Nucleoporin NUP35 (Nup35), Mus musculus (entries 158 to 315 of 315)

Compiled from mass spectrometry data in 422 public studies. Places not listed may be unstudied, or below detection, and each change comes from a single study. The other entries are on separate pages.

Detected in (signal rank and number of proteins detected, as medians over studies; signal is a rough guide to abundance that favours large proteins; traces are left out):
• heart: no. 2600 of 4900 (3 studies, 2500 to 3800)
• T-cell blasts: no. 2400 of 4100 (1 study)
• back skin: no. 2300 of 3600 (1 study)
• lung: no. 3100 of 6300 (13 studies, middle half 2600 to 3800)
• kidney tubules: no. 3000 of 6100 (2 studies, 2900 to 3100)
• paw skin: no. 3200 of 6900 (2 studies, 2800 to 3700)
• AML cells: no. 2900 of 5600 (1 study)
• cerebellum: no. 3200 of 6700 (4 studies, 2800 to 3800)
• skin fibroblasts: no. 2900 of 5400 (1 study)
• macrophages: no. 2900 of 5500 (2 studies, 2600 to 3200)
• MIN6 cells: no. 3600 of 8300 (1 study)
• bone marrow-derived macrophages: no. 3100 of 6300 (6 studies, 1900 to 4000)
• naive CD4+ T cells: no. 2400 of 3800 (3 studies, 1700 to 3000)
• calvarial osteoblasts: no. 2800 of 4800 (1 study)
• kidney: no. 3300 of 7100 (6 studies, 1700 to 6300)
• testis: no. 3400 of 7200 (6 studies, 1000 to 4500)
• forepaw: no. 2400 of 3500 (1 study)
• podocytes: no. 3400 of 7400 (1 study)
• blood basophils: no. 2500 of 3700 (1 study)
• intestine: no. 3600 of 7800 (2 studies)
• pancreas: no. 3600 of 7400 (2 studies, 3300 to 3900)
• hippocampal CA pyramidal cell layer: no. 2500 of 3800 (1 study)
• cortex: no. 3400 of 6700 (1 study)
• activated CD4+ T cells: no. 2900 of 4800 (1 study)
• small intestine: no. 3000 of 5200 (1 study)
• Hoxb8-derived neutrophils: no. 2600 of 3900 (1 study)
• mini-oocytes: no. 3300 of 6000 (1 study)
• stomach: no. 3700 of 7700 (3 studies, 2200 to 5000)
• C2C12 myotubes: no. 2600 of 3800 (3 studies, 1700 to 2700)
• right ventricle: no. 3000 of 4800 (2 studies, 2800 to 3100)
• dorsal root ganglion: no. 4000 of 8800 (2 studies, 3800 to 4300)
• spinal cord neural stem cells: no. 3200 of 5400 (1 study)
• colon: no. 4100 of 8800 (3 studies, 2300 to 4100)
• liver: no. 3400 of 6000 (36 studies, middle half 3000 to 3800)
• aorta: no. 3000 of 4800 (1 study)
• nucleus accumbens: no. 3200 of 5400 (1 study)
• brown adipose tissue: no. 3700 of 7000 (2 studies, 3400 to 3900)
• forebrain excitatory neurons: no. 3100 of 4700 (1 study)
• hippocampal neurons: no. 3900 of 7300 (2 studies, 2300 to 5400)
• peritoneal mast cells: no. 3100 of 4700 (1 study)
• gonadal white adipocytes: no. 4000 of 7600 (1 study)
• left ventricle: no. 3200 of 4800 (3 studies, 3100 to 3800)
• iKras PDAC cells: no. 3300 of 5100 (1 study)
• striatum: no. 3800 of 6500 (3 studies, 3200 to 4100)
• soleus muscle: no. 3300 of 4800 (1 study)
• hippocampus: no. 3900 of 6700 (8 studies, middle half 3700 to 4200)
• cerebral cortex: no. 4100 of 7200 (3 studies, 3900 to 5500)
• brain: no. 4100 of 7400 (11 studies, middle half 3600 to 4700)
• E0771 cells: no. 3700 of 6000 (1 study)
• N9 microglia: no. 3900 of 6300 (1 study)
• sciatic nerve: no. 3900 of 6400 (3 studies, 2600 to 4200)
• large intestine: no. 4300 of 7300 (1 study)
• forebrain: no. 4400 of 7600 (1 study)
• spinal cord macrophages: no. 4700 of 8400 (1 study)
• gonadal adipose tissue: no. 4200 of 6400 (1 study)
• liver sinusoidal endothelial cells: no. 4400 of 6500 (1 study)
• diaphragm: no. 4300 of 6100 (1 study)
• kidney glomerulus: no. 5100 of 8800 (1 study)
• NSC-34 cells: no. 4400 of 6300 (1 study)
• thoracic aorta: no. 4900 of 7900 (1 study)
• thalamus: no. 5200 of 8800 (1 study)
• ML-1 cells: no. 4700 of 7000 (1 study)

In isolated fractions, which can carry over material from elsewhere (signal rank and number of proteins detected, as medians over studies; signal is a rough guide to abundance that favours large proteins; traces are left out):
• Engelbreth-Holm-Swarm sarcoma, extracellular matrix: no. 99 of 1600 (1 study)
• RAW264.7 cells, phagosomes: no. 180 of 2800 (1 study)
• brain, pericentric heterochromatin: no. 190 of 2800 (1 study)
• liver, pericentric heterochromatin: no. 210 of 2100 (1 study)
• C2C12 cells, nucleus: no. 420 of 5800 (1 study)
• pluripotent stem cells, chromatin: no. 450 of 5600 (1 study)
• embryonic stem cells, nucleus: no. 460 of 4900 (2 studies, 230 to 690)
• embryonic stem cells, chromatin: no. 490 of 3400 (5 studies, 410 to 1000)
• embryonic stem cells, acid-extracted histones: no. 290 of 1200 (1 study)
• early differentiated embryonic stem cells, chromatin: no. 570 of 4200 (1 study)
• liver, nucleus: no. 480 of 2800 (1 study)
• brain, nucleus: no. 550 of 3100 (1 study)
• epiblast stem cells, chromatin: no. 730 of 4000 (1 study)
• pachytene/diplotene/diakinesis spermatocytes, chromatin: no. 540 of 2000 (1 study)
• embryonic stem cells, nuclear extract: no. 790 of 3800 (1 study)

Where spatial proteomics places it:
• nucleus: RAW264.7 cells
• nucleus, including nuclear pore complex: cortical neurons
• nuclear pore complex/nuclear: primary neurons

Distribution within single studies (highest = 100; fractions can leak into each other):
• blastocyst 100, late 1-cell embryo 99, 4-cell embryo 77, morula 68, down to MII oocytes 45
• microglia 100, BV-2 cells 41, cultured microglia 21
• paw skin 100, dorsal root ganglion 52, dorsal spinal cord 52, sciatic nerve 49
• fractions of neural stem cells: nucleus 100, whole 32, cytosol 2
• fractions of 4T1 cells: 2800 g pellet 100, small extracellular vesicles 13, large extracellular vesicles 10, blebbisomes 6

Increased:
• anti-CD40 + IL-4 (40 h) vs naive — B cells purified from lymph nodes of adult C57BL/6 mice — 1.6-fold (n=3)
• anti-IgM + anti-CD40 + IL-4 (40 h) vs naive — B cells purified from lymph nodes of adult C57BL/6 mice — 1.6-fold (n=3)
• anti-IgM + IL-4 (40 h) vs naive — B cells purified from lymph nodes of adult C57BL/6 mice — 1.7-fold (n=3)
• blastocyst vs full-grown oocyte — blastocysts from C57BL/6J female x PWK/PhJ male mice, cultured in vitro from 8-cell embryos vs full-grown oocytes of C57BL/6J female mice — 2.1-fold (n=2)
• CD3/CD28 activation for 48 h vs non-stimulated, empty vector — primary CD4+ T cells from mice transduced with an empty vector — 1.7-fold (n=4)
• CYLD-deficient vs wild-type, day 3 of reprogramming — mouse embryonic fibroblasts and early iPSC colonies during reprogramming with Yamanaka factors — 1.7-fold (n=3)
• CYLD-deficient vs wild-type, day 4 of reprogramming — mouse embryonic fibroblasts and early iPSC colonies during reprogramming with Yamanaka factors — 1.9-fold (n=3)
• untreated culture for 12 h vs 0 h — cultured early preimplantation embryos of mice — 3.6-fold (n=2)
• late 1-cell embryo vs MII oocyte — mouse oocytes and preimplantation embryos — 2-fold (n=3)
• valinomycin vs vehicle — mouse NIH-3T3 fibroblasts — 1.7-fold (n=3)
• valinomycin with oleic acid vs valinomycin alone — mouse NIH-3T3 fibroblasts — 2.5-fold (n=3)
• postnatal day 15 vs day 10 — oocytes isolated from mouse ovaries — 1.8-fold (n=6)
• chronic hypoxia vs standard chow diet (normoxia) — right ventricle of adult mice — 1.6-fold (n=4)

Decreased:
• rapamycin vs no rapamycin, both with anti-IgM + anti-CD40 + IL-4 — primary B cells from mouse lymph nodes, activated in culture — 1.6-fold (n=3)
• sorafenib vs DMSO — C2C12 mouse myotubes — 1.6-fold (n=3)
• day 4 neutrophils vs day 0 progenitors, control cells — neutrophils differentiated from mouse Hoxb8 cells for 4 days vs mouse Hoxb8 cell-derived progenitors, before differentiation — 1.7-fold (n=3)
• high-fat diet-induced obesity vs chow-fed control — inguinal white adipose tissue of adult male C57BL/6J mice — 2.2-fold (n=5)
• differentiated enterocyte-like state (Wnt inhibition with IWP-2) vs crypt-like state (Wnt stimulation with CHIR99021) — mini-gut organoids grown from mouse Lgr5+ intestinal stem cells in Matrigel — 1.5-fold (n=3)
• differentiated (Wnt inhibition, IWP-2) vs crypt-like (Wnt stimulation, CHIR99021) — mini-gut organoids grown in Matrigel from mouse Lgr5+ intestinal stem cells — 1.5-fold (n=3)
• 4 weeks vs 1 week of age — kidney of C57BL/6J mice — 1.9-fold (n=10)
• late 2-cell embryos vs late 1-cell embryos — late 2-cell embryos of B6D2F1 mice vs late 1-cell embryos of B6D2F1 mice — 2-fold (n=2)
• IgE and IL-4 vs untreated — cultured primary mouse mast cells — 1.5-fold (n=4)
• IgE, IL-4 and IL-33 vs untreated — cultured primary mouse mast cells — 1.7-fold (n=4)
• 4F mini-oocytes (day 21) vs in vivo fully grown oocytes — oocyte-like cells (mini-oocytes) induced in culture from mouse embryonic stem cells vs fully grown oocytes collected from ovaries of mice — 1.5-fold (n=3)
• postnatal day 5 vs day 2 — oocytes isolated from mouse ovaries — 1.8-fold (n=6)
• beta-cell Vps41 knockout vs floxed control — pancreatic islets of female mice — 1.6-fold (n=3)

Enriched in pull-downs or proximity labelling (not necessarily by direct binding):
• anti-GR pull-down vs IgG pull-down, in wild-type cells — anti-GR ChIP pull-downs from mouse embryonic fibroblasts — quantified only in wild-type GR (n=3)
• anti-PER2 immunoprecipitation vs IgG control, wild-type extract — immunoprecipitates from liver nuclear extracts of mice — 5.3-fold (n=2)
• anti-PER2 immunoprecipitation from wild-type vs Per1/2 knockout extract — immunoprecipitates from liver nuclear extracts of mice — 4.5-fold (n=2)

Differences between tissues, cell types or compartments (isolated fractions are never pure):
• brain capillary fraction vs whole brain lysate — Mus musculus — 2.9-fold higher (n=4)
• isolated brain endothelial cells vs full brain tissue — Mus musculus — 4.5-fold higher (n=4)
• cerebellum vs frontal cortex — Mus musculus — 1.7-fold higher (n=8)
• oligodendrocyte nuclei vs neuronal nuclei — Mus musculus nucleus — 3-fold lower (n=4)
• dentate gyrus granule cells vs CA pyramidal cells — Mus musculus — 1.9-fold higher (n=2)
• lung vs liver, ZT7 — Mus musculus nuclear extract — 2-fold lower (n=3)
• nucleus vs whole cell input — mouse neural stem cells — 3.1-fold higher (n=4)
• nucleus vs cytosol — mouse neural stem cells — 53-fold higher (n=4)

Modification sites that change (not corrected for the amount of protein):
• S100 phosphorylation (Q8R4R6): HBSS starvation (1 h) vs fed DMEM, in ULK1-re-expressing cells — ULK1/ULK2 double knockout mouse embryonic fibroblasts — 2.4-fold lower (n=5)
• S100 phosphorylation (Q8R4R6): etoposide (0.5 µM, 4 h) vs untreated — mouse embryonic stem cells grown in SILAC medium — 9.3-fold lower (n=2)
• S22 phosphorylation (Q8R4R6): insulin (100 nM, 10 min) vs no insulin, in control cells — mouse 3T3-L1 adipocytes differentiated in culture — 4.8-fold higher (n=6)
• S22 phosphorylation (Q8R4R6): dexamethasone vs untreated, both insulin-stimulated — mouse 3T3-L1 adipocytes differentiated in culture — 2.1-fold higher (n=4)
• S22 phosphorylation (Q8R4R6): antimycin A vs untreated, both insulin-stimulated — mouse 3T3-L1 adipocytes differentiated in culture — 1.7-fold lower (n=4)
• S22 phosphorylation (Q8R4R6): ruxolitinib and EPO vs EPO alone, wild-type JAK2 — mouse Ba/F3 pro-B cells expressing JAK2 — 3-fold lower (n=4)
• S22 phosphorylation (Q8R4R6): 4OHT induction of cRAF-ErT2 (2 h) vs non-induced, both with DMSO — Erk1-knockout, Erk2-null mouse embryonic stem cells expressing analogue-sensitive Erk2 Q103A and inducible cRAF-ErT2 — 1.7-fold higher (n=3)
• S22 phosphorylation (Q8R4R6): 1-NM-PP1 vs DMSO pretreatment, both with 4OHT induction — Erk1-knockout, Erk2-null mouse embryonic stem cells expressing analogue-sensitive Erk2 Q103A and inducible cRAF-ErT2 — 1.7-fold lower (n=3)
• S25 phosphorylation (Q8R4R6): insulin (100 nM, 10 min) vs no insulin, in control cells — mouse 3T3-L1 adipocytes differentiated in culture — 14-fold higher (n=6)
• S25 phosphorylation (Q8R4R6): insulin (100 nM, 10 min) vs no insulin, in dexamethasone-treated cells — mouse 3T3-L1 adipocytes differentiated in culture — 10-fold higher (n=4)
• S25 phosphorylation (Q8R4R6): antimycin A vs untreated, both insulin-stimulated — mouse 3T3-L1 adipocytes differentiated in culture — 2.2-fold lower (n=4)
• S258 phosphorylation (Q8R4R6): dexamethasone vs untreated, both insulin-stimulated — mouse 3T3-L1 adipocytes differentiated in culture — 1.8-fold higher (n=4)
• S258 phosphorylation (Q8R4R6): dexamethasone vs untreated, both unstimulated — mouse 3T3-L1 adipocytes differentiated in culture — 2.2-fold higher (n=4)
• S258 phosphorylation (Q8R4R6): 4OHT induction of cRAF-ErT2 (2 h) vs non-induced, both with DMSO — Erk1-knockout, Erk2-null mouse embryonic stem cells expressing analogue-sensitive Erk2 Q103A and inducible cRAF-ErT2 — 2-fold higher (n=3)
• S258 phosphorylation (Q8R4R6): pilocarpine-induced status epilepticus vs mock treatment, both 4 h after, diazepam given to both — hippocampus of adult male C57BL/6N mice — 1.9-fold higher (n=4)
• S258 phosphorylation (Q8R4R6): day 3 vs day 1 after plating, Erk1 R84S — mouse NIH3T3 cell clones stably expressing human Erk1 — 3.9-fold lower (n=3)
• S303 phosphorylation (UID32563): 0.1 Gy X-rays vs unirradiated, 0.5 h after irradiation — mouse IB10 embryonic stem cells — 4.4-fold lower (n=6)
• S66 phosphorylation (Q8R4R6): JAK2 V617F vs wild-type JAK2, both untreated — mouse Ba/F3 pro-B cells expressing JAK2 — 2.2-fold higher (n=4)
• S66 phosphorylation (Q8R4R6): quizartinib (24 h) vs untreated — mouse Ba/F3 cells expressing FLT3-ITD with the insertion in the juxtamembrane domain — 2.3-fold lower (n=4)
• S73 phosphorylation (Q8R4R6): chronic insulin vs untreated, both insulin-stimulated — mouse 3T3-L1 adipocytes differentiated in culture — 2.1-fold higher (n=4)
• S73 phosphorylation (Q8R4R6): quizartinib (24 h) vs untreated — mouse Ba/F3 cells expressing FLT3-ITD with the insertion in the juxtamembrane domain — 1.9-fold lower (n=4)
• S73 phosphorylation (Q8R4R6): etoposide (0.5 µM, 4 h) vs untreated — mouse embryonic stem cells grown in SILAC medium — 3.5-fold lower (n=2)
• S73 phosphorylation (Q8R4R6): day 3 vs day 1 after plating, wild-type Erk1 — mouse NIH3T3 cell clones stably expressing human Erk1 — 4.5-fold lower (n=3)
• T106 phosphorylation (Q8R4R6): Fgfr2 lacking exon 18 overexpression vs GFP — mouse NMuMG mammary epithelial cells stably expressing the indicated construct — quantified only in Fgfr2-dE18 (n=4)
• T24 phosphorylation (Q8R4R6): insulin (100 nM, 10 min) vs no insulin, in dexamethasone-treated cells — mouse 3T3-L1 adipocytes differentiated in culture — quantified only in dex insulin (n=4)
• T272 phosphorylation (Q8R4R6): JAK2 V617F vs wild-type JAK2, both untreated — mouse Ba/F3 pro-B cells expressing JAK2 — quantified only in WT untreated (n=4)
• T279 phosphorylation (Q8R4R6): 30 min of epiblast-like cell induction vs untreated — mouse embryonic stem cells (E14TG2a) differentiated towards epiblast-like cells — 7.6-fold lower (n=4)
• T307 phosphorylation (Q8R4R6): Ybx1 shRNA knockdown vs non-targeting shRNA — mouse Ba/F3 pro-B cells expressing JAK2 V617F — 1.6-fold lower (n=4)
• T307 phosphorylation (Q8R4R6): 32 °C vs 37 °C, both in 350 mOsm/l medium — quiescent primary lung fibroblasts from mice, grown to confluence in culture — 1.4-fold lower (n=2)
• T48 phosphorylation (Q8R4R6): BCNU and auranofin (2 h) vs untreated, both stimulated with insulin — 3T3-L1 adipocytes differentiated in culture from fibroblasts — 1.8-fold higher (n=4)
• T48 phosphorylation (Q8R4R6): insulin stimulation vs no insulin, both untreated — 3T3-L1 adipocytes differentiated in culture from fibroblasts — 2.4-fold higher (n=4)
• T48 phosphorylation (Q8R4R6): insulin (100 nM, 10 min) vs no insulin, in control cells — mouse 3T3-L1 adipocytes differentiated in culture — 2.4-fold higher (n=6)
• T48 phosphorylation (Q8R4R6): antimycin A vs untreated, both insulin-stimulated — mouse 3T3-L1 adipocytes differentiated in culture — 1.8-fold lower (n=4)
• T48 phosphorylation (Q8R4R6): 4OHT induction of cRAF-ErT2 (2 h) vs non-induced, both with DMSO — Erk1-knockout, Erk2-null mouse embryonic stem cells expressing analogue-sensitive Erk2 Q103A and inducible cRAF-ErT2 — 2.3-fold higher (n=3)
• T48 phosphorylation (Q8R4R6): 1-NM-PP1 vs DMSO pretreatment, both with 4OHT induction — Erk1-knockout, Erk2-null mouse embryonic stem cells expressing analogue-sensitive Erk2 Q103A and inducible cRAF-ErT2 — 2.1-fold lower (n=3)
• Y299 phosphotyrosine (Q8R4R6): Fgfr2 lacking exon 18 vs full-length Fgfr2 — mouse NMuMG mammary epithelial cells stably expressing the indicated construct — 1.9-fold lower (n=3)